**Protein content of vegetatively grown Saccharomycopsis capsularis yeast cells (1 to 206 of 412)**

Saccharomycopsis capsularis is a budding yeast in a lineage whose nuclear genes use an alternative genetic code, reading the CUG codon as serine rather than leucine. Cells of strain CBS5638 were grown vegetatively on rich glucose medium (YPD agar) for three days at 25 °C, scraped from the plates, lysed and digested with LysC and trypsin for mass spectrometry.

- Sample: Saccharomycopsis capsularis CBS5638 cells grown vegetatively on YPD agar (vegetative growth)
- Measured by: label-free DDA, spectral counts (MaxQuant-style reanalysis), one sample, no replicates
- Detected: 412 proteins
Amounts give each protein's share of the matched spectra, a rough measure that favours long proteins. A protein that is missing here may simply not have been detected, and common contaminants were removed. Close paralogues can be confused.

1. DASC09_009800 (Elongation factor 1-alpha) [A0AAV5QFD5]	7.6%
2. DASC09_020680 (phosphopyruvate hydratase) [A0AAV5QIS0]	5%
3. DASC09_031200 (Phosphoglycerate kinase) [A0AAV5QN90]	2.5%
4. RPS0 (Small ribosomal subunit protein uS2) [A0AAV5QVG1]	1.7%
5. DASC09_041120 (ATP synthase subunit beta) [A0AAV5QQN3]	1.6%
6. DASC09_040460 (Elongation factor 2) [A0AAV5QQ82]	1.3%
7. act1 (Actin) [Q9P3W8]	1.3%
8. A9QGY8 (Translation elongation factor 1-alpha)	1.1%
9. DASC09_015520 (Triosephosphate isomerase) [A0AAV5QHG6]	1.1%
10. DASC09_002270 (Translation elongation factor EF-3) [A0AAV5QDZ7]	1%
11. DASC09_012550 (Hsp70 family chaperone) [A0AAV5QHI8]	0.96%
12. DASC09_000490 (ATP synthase subunit alpha) [A0AAV5QDC8]	0.89%
13. DASC09_048750 (Plasma membrane ATPase) [A0AAV5QTI6]	0.81%
14. DASC09_040250 (Hsp70 family ATPase) [A0AAV5QP65]	0.81%
15. DASC09_000290 (Pyruvate kinase) [A0AAV5QDD5]	0.75%
16. DASC09_030410 (Aconitate hydratase, mitochondrial) [A0AAV5QMB7]	0.75%
17. DASC09_048470 (Citrate synthase) [A0AAV5QSZ0]	0.71%
18. DASC09_001690 (Glyceraldehyde-3-phosphate dehydrogenase) [A0AAV5QDP2]	0.69%
19. DASC09_038760 (Chaperone ATPase) [A0AAV5QPB2]	0.67%
20. DASC09_033180 (Malate synthase) [A0AAV5QMI8]	0.67%
21. DASC09_027150 (phosphoglycerate mutase (2,3-diphosphoglycerate-dependent)) [A0AAV5QM16]	0.67%
22. DASC09_023710 (L2) [A0AAV5QK44]	0.66%
23. DASC09_004760 (Small ribosomal subunit protein uS5) [A0AAV5QEY5]	0.66%
24. DASC09_031580 (alcohol dehydrogenase) [A0AAV5QNU6]	0.64%
25. DASC09_051780 (AAA family ATPase) [A0AAV5QSQ0]	0.58%
26. DASC09_022960 (ADP/ATP translocase) [A0AAV5QJW1]	0.56%
27. DASC09_063420 (Inorganic pyrophosphatase) [A0AAV5QVN7]	0.56%
28. DASC09_011690 (Acetyl-CoA carboxylase) [A0AAV5QGQ6]	0.56%
29. DASC09_063460 (Succinate dehydrogenase [ubiquinone] flavoprotein subunit, mitochondrial) [A0AAV5QX09]	0.54%
30. DASC09_014250 (Ribosomal 40S subunit protein S5) [A0AAV5QI87]	0.54%
31. DASC09_009120 (Hsp90 family chaperone) [A0AAV5QG49]	0.52%
32. DASC09_042380 (Small ribosomal subunit protein uS3) [A0AAV5QRY9]	0.5%
33. DASC09_025600 (Ubiquitin-ribosomal 40S subunit protein S31 fusion protein) [A0AAV5QL33]	0.48%
34. DASC09_046100 (Glucose-6-phosphate isomerase) [A0AAV5QQR8]	0.46%
35. Q9HGV8 (Tubulin beta chain)	0.44%
36. DASC09_051350 (Acetyl-CoA hydrolase) [A0AAV5QSB4]	0.44%
37. DASC09_013650 (Lipid-binding protein) [A0AAV5QI27]	0.44%
38. DASC09_045360 (RP21) [A0AAV5QR40]	0.44%
39. DASC09_060480 (2-oxoglutarate dehydrogenase, mitochondrial) [A0AAV5QVJ2]	0.42%
40. DASC09_003340 (Isocitrate lyase) [A0AAV5QE71]	0.42%
41. DASC09_051060 (Pyruvate carboxylase) [A0AAV5QSU1]	0.42%
42. DASC09_016530 (40S ribosomal protein S12) [A0AAV5QHS4]	0.42%
43. DASC09_003310 (Catalase) [A0AAV5QE31]	0.42%
44. DASC09_063810 (Ribosomal 60S subunit protein L2B) [A0AAV5QVW7]	0.4%
45. DASC09_047050 (Malate dehydrogenase) [A0AAV5QS28]	0.4%
46. DASC09_058670 (Histone H2B) [A0AAV5QUR4]	0.4%
47. DASC09_063320 (14-3-3 family protein) [A0AAV5QVW4]	0.4%
48. DASC09_035280 (Small ribosomal subunit protein RACK1) [A0AAV5QN41]	0.39%
49. DASC09_012880 (V-type proton ATPase catalytic subunit A) [A0AAV5QGJ1]	0.39%
50. DASC09_037920 (6-phosphogluconate dehydrogenase, decarboxylating) [A0AAV5QPG0]	0.39%
51. DASC09_045030 (Lysine--tRNA ligase) [A0AAV5QQV0]	0.39%
52. DASC09_020880 (Nucleolar protein 56) [A0AAV5QJ14]	0.39%
53. DASC09_032800 (Vacuolar proton pump subunit B) [A0AAV5QN39]	0.39%
54. DASC09_016000 (Succinate--CoA ligase) [A0AAV5QIG4]	0.37%
55. DASC09_042810 (Ribosomal protein) [A0AAV5QQF4]	0.37%
56. DASC09_049150 (Succinate dehydrogenase [ubiquinone] iron-sulfur subunit, mitochondrial) [A0AAV5QSM2]	0.37%
57. DASC09_050750 (L15) [A0AAV5QS56]	0.37%
58. DASC09_021130 (40S ribosomal protein S4) [A0AAV5QIW6]	0.37%
59. DASC09_033100 (Ribosomal 40S subunit protein S17B) [A0AAV5QN69]	0.35%
60. DASC09_009100 (Isocitrate dehydrogenase) [A0AAV5QGK1]	0.35%
61. DASC09_003850 (Serine/threonine-protein phosphatase) [A0AAV5QF20]	0.35%
62. ADK1 (Adenylate kinase) [A0AAV5QXF8]	0.35%
63. DASC09_062620 (Fatty acid synthase subunit beta) [A0AAV5QXV4]	0.33%
64. DASC09_055750 (Ribosomal 40S subunit protein S10A) [A0AAV5QUM2]	0.33%
65. DASC09_043300 (Serine hydroxymethyltransferase) [A0AAV5QR33]	0.33%
66. DASC09_052740 (26S proteasome regulatory subunit 6A) [A0AAV5QTW8]	0.33%
67. DASC09_011580 (Adenylosuccinate lyase) [A0AAV5QGE6]	0.31%
68. DASC09_061210 (60S acidic ribosomal protein P0) [A0AAV5QWH3]	0.31%
69. DASC09_014810 (Pyruvate dehydrogenase E1 component subunit alpha) [A0AAV5QHQ6]	0.31%
70. DASC09_015950 (Dihydrolipoyl dehydrogenase) [A0AAV5QH61]	0.29%
71. RPS1 (Small ribosomal subunit protein eS1) [A0AAV5QIK4]	0.29%
72. DASC09_010830 (Mlc1 protein) [A0AAV5QG77]	0.29%
73. DASC09_045240 (serine--tRNA ligase) [A0AAV5QRX1]	0.29%
74. DASC09_024030 (Acetyl-coenzyme A synthetase) [A0AAV5QJX0]	0.29%
75. DASC09_052170 (Succinate--CoA ligase) [A0AAV5QTI8]	0.29%
76. DASC09_051040 (RNA helicase) [A0AAV5QSS6]	0.29%
77. DASC09_016830 (non-chaperonin molecular chaperone ATPase) [A0AAV5QHV0]	0.27%
78. DASC09_007320 (Adenosylhomocysteinase) [A0AAV5QFK5]	0.27%
79. DASC09_049120 (Aminopeptidase) [A0AAV5QRS4]	0.27%
80. DASC09_013730 (Vacuolar protein sorting-associated protein 1) [A0AAV5QIS5]	0.27%
81. DASC09_025290 (Phosphoenolpyruvate carboxykinase (ATP)) [A0AAV5QL92]	0.27%
82. DASC09_000610 (RNA helicase) [A0AAV5QD93]	0.27%
83. DASC09_023730 (60S ribosomal protein L8) [A0AAV5QJU0]	0.25%
84. DASC09_049440 (60S ribosomal protein L20) [A0AAV5QSZ6]	0.25%
85. DASC09_031280 (Ribosomal protein P2A) [A0AAV5QNR6]	0.25%
86. DASC09_018760 (Ribosomal protein L15) [A0AAV5QIP2]	0.25%
87. DASC09_046730 (5-methyltetrahydropteroyltriglutamate--homocysteine S-methyltransferase) [A0AAV5QT74]	0.25%
88. DASC09_018750 (Bifunctional phosphoribosylaminoimidazolecarboxamide formyltransferase/IMP cyclohydrolase) [A0AAV5QJJ6]	0.25%
89. DASC09_029500 (GMP synthase [glutamine-hydrolyzing]) [A0AAV5QM50]	0.25%
90. DASC09_040620 (Rab GDP dissociation inhibitor) [A0AAV5QQ44]	0.25%
91. DASC09_036160 (Fimbrin) [A0AAV5QNU2]	0.25%
92. DASC09_028270 (Actin-related protein 3) [A0AAV5QL51]	0.25%
93. DASC09_037070 (GTP-binding protein RHO1) [A0AAV5QPD0]	0.23%
94. DASC09_021490 (Peptidyl-prolyl cis-trans isomerase) [A0AAV5QJB2]	0.23%
95. DASC09_021080 (Ribosomal 40S subunit protein S18A) [A0AAV5QKU0]	0.23%
96. DASC09_042780 (Small COPII coat GTPase SAR1) [A0AAV5QQ84]	0.23%
97. DASC09_006810 (CCT-beta) [A0AAV5QFC1]	0.23%
98. DASC09_034210 (Ribosomal protein L19) [A0AAV5QN92]	0.23%
99. DASC09_001900 (S-adenosylmethionine synthase) [A0AAV5QEI2]	0.23%
100. DASC09_019330 (Ornithine aminotransferase) [A0AAV5QID6]	0.23%
101. DASC09_027220 (Fatty acid synthase subunit alpha) [A0AAV5QKT0]	0.23%
102. DASC09_037790 (ATP-dependent 6-phosphofructokinase) [A0AAV5QP62]	0.23%
103. DASC09_001290 (GTP-binding nuclear protein) [A0AAV5QEN7]	0.21%
104. I7AW10 (DNA-directed RNA polymerase subunit)	0.21%
105. DASC09_032560 (Ribosomal 40S subunit protein S23A) [A0AAV5QMS8]	0.21%
106. DASC09_019470 (Carboxypeptidase) [A0AAV5QJ30]	0.21%
107. DASC09_007020 (60S ribosomal protein L13) [A0AAV5QFH7]	0.21%
108. DASC09_021200 (DNA-directed RNA polymerase subunit beta) [A0AAV5QIN3]	0.21%
109. DASC09_011730 (Dck1 protein) [A0AAV5QGG1]	0.21%
110. ALA1 (Alanine--tRNA ligase) [A0AAV5QUI2]	0.21%
111. DASC09_026100 (Fructose-1,6-bisphosphatase) [A0AAV5QLR1]	0.21%
112. DASC09_009320 (Ribosomal 60S subunit protein L31A) [A0AAV5QG42]	0.21%
113. DASC09_001560 (Histone H4) [A0AAV5QDU9]	0.21%
114. DASC09_026960 (26S proteasome regulatory subunit 4 homolog) [A0AAV5QLB6]	0.21%
115. DASC09_044990 (fumarate hydratase) [A0AAV5QR16]	0.19%
116. DASC09_018380 (Ribosomal 40S subunit protein S22A) [A0AAV5QK37]	0.19%
117. DASC09_042690 (Trehalose-6-phosphate synthase) [A0AAV5QR85]	0.19%
118. DASC09_018710 (Ribosomal 60S subunit protein L10) [A0AAV5QIV4]	0.19%
119. DASC09_036440 (Aldehyde dehydrogenase 5, mitochondrial) [A0AAV5QNR9]	0.19%
120. DASC09_044290 (NADH dehydrogenase [ubiquinone] flavoprotein 1, mitochondrial) [A0AAV5QQS4]	0.19%
121. DASC09_044940 (Endoplasmic reticulum chaperone BIP) [A0AAV5QRU0]	0.19%
122. DASC09_058470 (dihydrolipoyllysine-residue succinyltransferase) [A0AAV5QUA5]	0.19%
123. DASC09_008860 (ATP-dependent RNA helicase DHH1) [A0AAV5QFQ7]	0.19%
124. DASC09_060970 (UTP--glucose-1-phosphate uridylyltransferase) [A0AAV5QXC7]	0.19%
125. DASC09_015400 (26S proteasome regulatory subunit RPN1) [A0AAV5QI99]	0.19%
126. DASC09_030610 (Pyrimidine-specific carbamoyl phosphate synthase-aspartate carbamoyl transferase) [A0AAV5QM84]	0.17%
127. DASC09_035480 (40S ribosomal protein S8) [A0AAV5QPY6]	0.17%
128. DASC09_003420 (Ribosomal 40S subunit protein S28B) [A0AAV5QEH0]	0.17%
129. DASC09_030390 (Rab family GTPase) [A0AAV5QMN9]	0.17%
130. DASC09_002700 (Phospho-2-dehydro-3-deoxyheptonate aldolase) [A0AAV5QEU8]	0.17%
131. DASC09_051860 (T-complex protein 1 subunit gamma) [A0AAV5QTI2]	0.17%
132. DASC09_018820 (Transketolase) [A0AAV5QIC9]	0.17%
133. DASC09_031610 (aspartate--tRNA ligase) [A0AAV5QMP2]	0.17%
134. DASC09_011280 (CCT-theta) [A0AAV5QGB9]	0.17%
135. DASC09_033390 (Isoleucine--tRNA ligase, cytoplasmic) [A0AAV5QNI8]	0.17%
136. DASC09_026570 (Ribosomal 60S subunit protein L16A) [A0AAV5QLA8]	0.17%
137. DASC09_028670 (Clathrin heavy chain) [A0AAV5QLW8]	0.17%
138. DASC09_032430 (26S proteasome regulatory subunit 8 homolog) [A0AAV5QMB4]	0.17%
139. DASC09_014040 (1,3-beta-glucan synthase) [A0AAV5QI67]	0.17%
140. DASC09_002680 (Polyadenylate-binding protein) [A0AAV5QDP0]	0.17%
141. DASC09_008540 (Mir1 protein) [A0AAV5QFU0]	0.17%
142. DASC09_044980 (Elongation factor Tu) [A0AAV5QQH5]	0.17%
143. DASC09_045880 (Fructose-bisphosphate aldolase) [A0AAV5QQR6]	0.17%
144. DASC09_035270 (glycine--tRNA ligase) [A0AAV5QNU7]	0.17%
145. DASC09_049870 (Glycerol-3-phosphate dehydrogenase) [A0AAV5QS06]	0.17%
146. DASC09_014330 (RP41) [A0AAV5QIY5]	0.15%
147. DASC09_009370 (Phosphomannomutase) [A0AAV5QFT5]	0.15%
148. DASC09_007570 (ADP-ribosylation factor) [A0AAV5QFB2]	0.15%
149. DASC09_000330 (Ribosomal 60S subunit protein L7A) [A0AAV5QD89]	0.15%
150. DASC09_045850 (ATP-binding cassette family ATPase) [A0AAV5QRS6]	0.15%
151. DASC09_050740 (phosphoglucomutase (alpha-D-glucose-1,6-bisphosphate-dependent)) [A0AAV5QSN5]	0.15%
152. DASC09_000470 (homocitrate synthase) [A0AAV5QDG0]	0.15%
153. DASC09_011770 (quinol--cytochrome-c reductase) [A0AAV5QGE0]	0.15%
154. DASC09_017610 (2-oxoglutarate reductase) [A0AAV5QID5]	0.15%
155. DASC09_039650 (Ribosomal 60S subunit protein L5) [A0AAV5QNY9]	0.15%
156. DASC09_054680 (Cytochrome c oxidase polypeptide II) [A0AAV5QWC0]	0.15%
157. DASC09_043090 (Adenyl-nucleotide exchange factor) [A0AAV5QQF8]	0.15%
158. DASC09_010120 (T-complex protein 1 subunit zeta) [A0AAV5QG01]	0.15%
159. DASC09_051840 (Phosphotransferase) [A0AAV5QTM5]	0.15%
160. DASC09_031640 (Nucleoside diphosphate kinase) [A0AAV5QMH7]	0.15%
161. DASC09_040810 (ATP-dependent RNA helicase eIF4A) [A0AAV5QQD3]	0.15%
162. DASC09_026890 (NADH:ubiquinone oxidoreductase 30kDa subunit domain-containing protein) [A0AAV5QKX6]	0.15%
163. DASC09_048840 (L8) [A0AAV5QSU0]	0.13%
164. DASC09_049320 (Threonine--tRNA ligase, cytoplasmic) [A0AAV5QSP4]	0.13%
165. DASC09_033060 (RuvB-like helicase) [A0AAV5QMP4]	0.13%
166. DASC09_018370 (Ribosomal 40S subunit protein S14A) [A0AAV5QI88]	0.13%
167. DASC09_023840 (Ribosomal 60S subunit protein L27A) [A0AAV5QKB6]	0.13%
168. DASC09_005790 (COPII subunit) [A0AAV5QFY2]	0.13%
169. DASC09_031470 (Cyclin-dependent kinase 1) [A0AAV5QMH8]	0.13%
170. DASC09_036560 (proline--tRNA ligase) [A0AAV5QP41]	0.13%
171. DASC09_063360 (Mannose-1-phosphate guanyltransferase) [A0AAV5QVR3]	0.13%
172. DASC09_063410 (glutamate--tRNA ligase) [A0AAV5QWR7]	0.13%
173. OLA1 (Obg-like ATPase 1) [A0AAV5QVN8]	0.13%
174. DASC09_012760 (T-complex protein 1 subunit delta) [A0AAV5QGW1]	0.13%
175. DASC09_009520 (ATP synthase subunit gamma) [A0AAV5QFV2]	0.13%
176. DASC09_063260 (asparagine synthase (glutamine-hydrolyzing)) [A0AAV5QWQ5]	0.13%
177. DASC09_036970 (V-type proton ATPase subunit D) [A0AAV5QNI3]	0.13%
178. DASC09_044400 (Large ribosomal subunit protein uL3) [A0AAV5QS49]	0.13%
179. DASC09_023450 (Proteasome core particle subunit beta 6) [A0AAV5QJ92]	0.13%
180. DASC09_024410 (NADH-ubiquinone oxidoreductase 78 kDa subunit, mitochondrial) [A0AAV5QKI3]	0.13%
181. DASC09_009890 (Rab family GTPase) [A0AAV5QG78]	0.13%
182. DASC09_036170 (E1 ubiquitin-activating enzyme) [A0AAV5QP46]	0.13%
183. DASC09_055850 (Mss51 protein) [A0AAV5QU53]	0.13%
184. DASC09_056470 (Isoleucine biosynthesis protein) [A0AAV5QW21]	0.13%
185. DASC09_019060 (Proteasome core particle subunit alpha 2) [A0AAV5QIS3]	0.13%
186. DASC09_037600 (40S ribosomal protein S6) [A0AAV5QPE7]	0.13%
187. DASC09_019000 (Ketol-acid reductoisomerase, mitochondrial) [A0AAV5QJB1]	0.13%
188. DASC09_041190 (Aldehyde dehydrogenase 5, mitochondrial) [A0AAV5QQU9]	0.13%
189. DASC09_014160 (Ubiquinol--cytochrome-c reductase subunit) [A0AAV5QHD9]	0.13%
190. DASC09_043100 (Translation termination factor eRF1) [A0AAV5QPW8]	0.13%
191. DASC09_061050 (Small ribosomal subunit protein uS4m) [A0AAV5QWC8]	0.12%
192. DASC09_026820 (HotDog ACOT-type domain-containing protein) [A0AAV5QL57]	0.12%
193. DASC09_021430 (Eukaryotic translation initiation factor 3 subunit L) [A0AAV5QJ08]	0.12%
194. DASC09_024510 (Negative regulator of the PHO system) [A0AAV5QKA9]	0.12%
195. DASC09_046640 (40S ribosomal protein S24) [A0AAV5QRH9]	0.12%
196. DASC09_044650 (S1-like domain-containing protein) [A0AAV5QRG9]	0.12%
197. DASC09_039510 (Dolichyl-diphosphooligosaccharide--protein glycosyltransferase subunit WBP1) [A0AAV5QPI6]	0.12%
198. DASC09_018970 (Cytochrome c oxidase subunit 6, mitochondrial) [A0AAV5QIE4]	0.12%
199. DASC09_016170 (Cytochrome c isoform 1) [A0AAV5QI83]	0.12%
200. DASC09_003940 (Metallodipeptidase) [A0AAV5QEC6]	0.12%
201. DASC09_011680 (Acetyl-CoA hydrolase) [A0AAV5QG76]	0.12%
202. DASC09_046220 (Alpha-1,2-mannosyltransferase) [A0AAV5QSB1]	0.12%
203. DASC09_008580 (High-mobility group nucleosome-binding protein) [A0AAV5QFM2]	0.12%
204. DASC09_018650 (Phenylalanine--tRNA ligase beta subunit) [A0AAV5QHX1]	0.12%
205. DASC09_019350 (T-complex protein 1 subunit eta) [A0AAV5QJQ4]	0.12%
206. DASC09_011550 (proteasome endopeptidase complex) [A0AAV5QHI2]	0.12%

Translation elongation factors, glycolytic enzymes such as enolase, phosphoglycerate kinase and triosephosphate isomerase, and mitochondrial ATP synthase subunits lead the list, as expected for a yeast proteome. Malate synthase and isocitrate lyase of the glyoxylate cycle also rank high, along with catalase, which fits cells on plates that may have used up much of their glucose after three days. Protein names were assigned from homologous sequences of a closely related Saccharomycopsis species.